# Pseudomonas aeruginosa PA5507 – Isochorismatase-like domain-containing protein [Q9HT66]

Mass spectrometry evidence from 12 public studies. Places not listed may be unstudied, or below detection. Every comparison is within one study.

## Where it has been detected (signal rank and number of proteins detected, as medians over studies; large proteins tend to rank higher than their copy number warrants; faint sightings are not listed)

* cultured cells [rank 750 of 2800 (9 studies, middle half 700 to 1200)]
* cultured cells (Pseudomonas aeruginosa with Pseudomonas phage WCHPA-P1) [rank 1000 of 3400 (1 study)]
* cultured cells (Pseudomonas aeruginosa with Pseudomonas phage phiKZ) [rank 1200 of 3000 (2 studies, 1000 to 1300)]

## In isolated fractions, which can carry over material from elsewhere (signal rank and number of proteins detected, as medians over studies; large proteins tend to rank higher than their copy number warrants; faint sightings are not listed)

* cultured cells, soluble fraction [rank 620 of 2200 (1 study)]

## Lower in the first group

* carbenicillin (4 h) vs untreated 4 h control, in Pseudomonas aeruginosa clinical isolate LESB58 grown in cation-adjusted Mueller-Hinton broth: 1.6-fold (n=4)